## Staphylococcus aureus Pyridoxal phosphate homeostasis protein (SAOUHSC_01153) [Q2FZ87]

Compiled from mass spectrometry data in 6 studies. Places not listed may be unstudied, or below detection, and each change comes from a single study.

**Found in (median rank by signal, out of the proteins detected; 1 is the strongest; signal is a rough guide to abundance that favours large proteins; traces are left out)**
  cultured cells; #800 of 1500 (5 studies, 660 to 830)

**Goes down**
  monensin-resistant mutant 1 vs susceptible parent strain [Staphylococcus aureus USA300 JE2 strains grown in Mueller-Hinton broth]: 1.5x (n=2)
  monensin-resistant mutant 2 vs susceptible parent strain [Staphylococcus aureus USA300 JE2 strains grown in Mueller-Hinton broth]: 1.4x (n=2)
  monensin-resistant mutant 3 vs susceptible parent strain [Staphylococcus aureus USA300 JE2 strains grown in Mueller-Hinton broth]: 1.7x (n=2)
  monensin-resistant mutant 4 vs susceptible parent strain [Staphylococcus aureus USA300 JE2 strains grown in Mueller-Hinton broth]: 1.5x (n=2)